# Chlorocebus sabaeus AAGAB Alpha and gamma adaptin binding protein

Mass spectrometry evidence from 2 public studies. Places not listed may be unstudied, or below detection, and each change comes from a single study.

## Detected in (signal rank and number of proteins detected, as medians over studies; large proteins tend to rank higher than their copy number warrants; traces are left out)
- Vero E6 cells; rank 3100 of 6100 (1 study)
- Vero E6 cells (Chlorocebus sabaeus with Severe acute respiratory syndrome coronavirus 2); rank 3300 of 6100 (1 study)
- COS-7 cells; rank 4100 of 7900 (1 study)